# Protein Wnt-3a (WNT3A), Homo sapiens [P56704]

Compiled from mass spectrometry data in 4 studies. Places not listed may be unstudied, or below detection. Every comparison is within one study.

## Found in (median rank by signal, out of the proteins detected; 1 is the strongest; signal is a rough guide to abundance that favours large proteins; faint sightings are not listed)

• enteroids: rank 3400 of 6300 (1 study)
• jejunal enteroids: rank 4000 of 6700 (1 study)
• cerebral organoids: rank 4500 of 7800 (1 study)
• MDA-MB-231 cells: rank 4000 of 5900 (1 study)